## NP_001230825.1 glutaredoxin-3 in Sus scrofa

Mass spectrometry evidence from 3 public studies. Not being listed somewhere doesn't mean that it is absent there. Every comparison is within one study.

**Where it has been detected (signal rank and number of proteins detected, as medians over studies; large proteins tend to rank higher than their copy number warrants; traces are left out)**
muscle satellite cells  no. 350 of 2700 (1 study)
skeletal muscle  no. 620 of 1800 (2 studies, 610 to 630)
triceps brachii muscle  no. 490 of 950 (1 study)
skeletal muscle (upper arm)  no. 650 of 1600 (1 study)
biceps femoris muscle  no. 530 of 910 (1 study)
skeletal muscle (thigh)  no. 770 of 1700 (1 study)
heart  no. 1000 of 1700 (1 study)